## APEX2-LC3B proximity labelling versus free APEX2 in starved VPS37A-knockout human U-2 OS cells

VPS37A is an ESCRT-I subunit whose N-terminal region helps close the phagophore into a sealed autophagosome. Without it, LC3-positive phagophores accumulate. Here VPS37A-knockout U-2 OS osteosarcoma cells expressing either APEX2 fused to LC3B or APEX2 alone were starved in amino-acid-free medium. Brief peroxide treatment in the presence of biotin-phenol let APEX2 biotinylate nearby proteins, which were then captured on streptavidin beads.

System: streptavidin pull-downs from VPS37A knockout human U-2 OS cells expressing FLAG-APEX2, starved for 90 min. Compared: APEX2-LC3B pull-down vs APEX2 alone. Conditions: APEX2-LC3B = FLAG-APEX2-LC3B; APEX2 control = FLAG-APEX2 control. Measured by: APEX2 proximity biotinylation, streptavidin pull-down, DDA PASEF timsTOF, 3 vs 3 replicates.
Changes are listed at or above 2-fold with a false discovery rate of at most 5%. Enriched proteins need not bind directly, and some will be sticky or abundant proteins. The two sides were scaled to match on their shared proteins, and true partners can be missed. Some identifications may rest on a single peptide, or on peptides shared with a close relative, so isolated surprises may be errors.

Of 3075 proteins compared, 53 were enriched.

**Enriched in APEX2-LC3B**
Gene	Accession	Description	Fold	Replicates agreeing
VTI1B	Q9UEU0	Vesicle transport through interaction with t-SNAREs homolog 1B	22x	3/3
TMF1	P82094	TATA element modulatory factor	21x	3/3
WIPI2	Q9Y4P8	WD repeat domain phosphoinositide-interacting protein 2	20x	3/3
PRKAR1A	P10644	cAMP-dependent protein kinase type I-alpha regulatory subunit	19x	3/3
PPP1CB	P62140	Serine/threonine-protein phosphatase PP1-beta catalytic subunit	19x	3/3
TAX1BP1	Q86VP1	Tax1-binding protein 1	17x	3/3
FYCO1	Q9BQS8	FYVE and coiled-coil domain-containing protein 1	16x	3/3
CALCOCO1	Q9P1Z2	Calcium-binding and coiled-coil domain-containing protein 1	16x	3/3
LAMTOR1	Q6IAA8	Ragulator complex protein LAMTOR1	16x	3/3
PCM1	Q15154	Pericentriolar material 1 protein	15x	3/3
CALCOCO2	Q13137	Calcium-binding and coiled-coil domain-containing protein 2	14x	3/3
KEAP1	Q14145	Kelch-like ECH-associated protein 1	14x	3/3
SNX12	Q9UMY4	Sorting nexin-12	12x	3/3
TNIP1	Q15025	TNFAIP3-interacting protein 1	10x	3/3
RB1CC1	Q8TDY2	RB1-inducible coiled-coil protein 1	10x	3/3
RAB7A	P51149	Ras-related protein Rab-7a	9.8x	3/3
FNIP1	Q8TF40	Folliculin-interacting protein 1	8.8x	3/3
SQSTM1	Q13501	Sequestosome-1	8.7x	3/3
TACC1	O75410	Transforming acidic coiled-coil-containing protein 1	8.5x	3/3
NEDD4/NEDD4L	P46934	E3 ubiquitin-protein ligase NEDD4	7x	3/3
PI4K2A	Q9BTU6	Phosphatidylinositol 4-kinase type 2-alpha	6.8x	3/3
OSBPL9	Q96SU4	Oxysterol-binding protein-related protein 9	6.5x	3/3
MTMR4	Q9NYA4	Phosphatidylinositol-3,5-bisphosphate 3-phosphatase MTMR4	6.2x	3/3
OSBP	P22059	Oxysterol-binding protein 1	3.9x	3/3
RAB1B	Q9H0U4	Ras-related protein Rab-1B	3.7x	3/3
SNAP29	O95721	Synaptosomal-associated protein 29	3x	3/3
SCAMP3	O14828	Secretory carrier-associated membrane protein 3	2.8x	3/3

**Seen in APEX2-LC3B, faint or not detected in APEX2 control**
Gene	Accession	Description	Replicates detected
NBR1	Q14596	Next to BRCA1 gene 1 protein	3/3
MAP1LC3B2/MAP1LC3B	A6NCE7	Microtubule-associated protein 1 light chain 3 beta 2	3/3
NAPG	Q99747	Gamma-soluble NSF attachment protein	3/3
MVP	Q14764	Major vault protein	3/3
SCYL1	Q96KG9	N-terminal kinase-like protein	3/3
AKAP11	Q9UKA4	A-kinase anchor protein 11	3/3
CCPG1	Q9ULG6	Cell cycle progression protein 1	3/3
BCAS3	Q9H6U6	BCAS3 microtubule associated cell migration factor	3/3
SNX3	O60493	Sorting nexin-3	3/3
FTH1	P02794	Ferritin heavy chain	3/3
ZFYVE1	Q9HBF4	Zinc finger FYVE domain-containing protein 1	3/3
TBC1D2B	Q9UPU7	TBC1 domain family member 2B	3/3
CUX1	Q13948	Protein CASP	3/3
MTMR3	Q13615	Phosphatidylinositol-3,5-bisphosphate 3-phosphatase MTMR3	3/3
ATG2A	Q2TAZ0	Autophagy-related protein 2 homolog A	3/3
NSMAF	Q92636	Protein FAN	3/3
STX17	P56962	Syntaxin-17	3/3
SCAMP1	O15126	Secretory carrier-associated membrane protein 1	3/3
ULK1	O75385	Serine/threonine-protein kinase ULK1	3/3
TRIP11	Q15643	Thyroid receptor-interacting protein 11	3/3
TBC1D17	Q9HA65	TBC1 domain family member 17	3/3
STX12	Q86Y82	Syntaxin-12	3/3
GCC2	Q8IWJ2	GRIP and coiled-coil domain-containing protein 2	3/3
PDXDC1	Q6P996	Pyridoxal-dependent decarboxylase domain-containing protein 1	3/3
AZI2	Q9H6S1	5-azacytidine-induced protein 2	3/3
RETREG3	Q86VR2	Reticulophagy regulator 3	3/3

The proteins enriched with LC3B include selective autophagy receptors (SQSTM1, NBR1, TAX1BP1, CALCOCO1, CALCOCO2, CCPG1), core autophagy proteins (WIPI2, RB1CC1), the omegasome marker ZFYVE1, known autophagic cargo such as KEAP1, FTH1 and MVP, and membrane fusion factors (VTI1B, SNAP29, RAB7A). Free APEX2 spreads through both cytoplasm and nucleus, so the comparison also reflects where each probe resides, not only binding at phagophores. Abundance is based on spectral counts, so some low-count proteins may rest on a single peptide.